CTHT_0033180 (Cell division control protein 73 C-terminal domain-containing protein) in Chaetomium thermophilum [G0S5J5]

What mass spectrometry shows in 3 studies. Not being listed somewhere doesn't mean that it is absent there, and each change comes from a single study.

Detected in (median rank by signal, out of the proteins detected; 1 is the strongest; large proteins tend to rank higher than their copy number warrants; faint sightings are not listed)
- mycelium	rank 1800 of 3700 (1 study)
- cultured cells	rank 2300 of 5000 (1 study)

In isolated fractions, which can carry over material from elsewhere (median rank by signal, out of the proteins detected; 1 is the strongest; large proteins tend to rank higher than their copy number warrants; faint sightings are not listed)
- cultured cells, high-molecular-weight SEC fractions	rank 660 of 3000 (1 study)